# PF3D7_1224100, Uncharacterized protein, Plasmodium falciparum

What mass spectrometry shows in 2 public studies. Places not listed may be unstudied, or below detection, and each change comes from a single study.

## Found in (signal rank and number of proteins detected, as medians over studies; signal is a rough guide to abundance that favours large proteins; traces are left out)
  asexual blood stage (Plasmodium falciparum with Homo sapiens)	#3900 of 5900 (1 study)

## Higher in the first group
  GID2 knockout vs wild type — Plasmodium falciparum parasites in cultured human red blood cells, whole cell lysate — 2x (n=5)

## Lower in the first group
  DPL deletion vs wild type, day 6 — Plasmodium falciparum IGP2 gametocytes in cultured human red blood cells — 1.5x (n=4)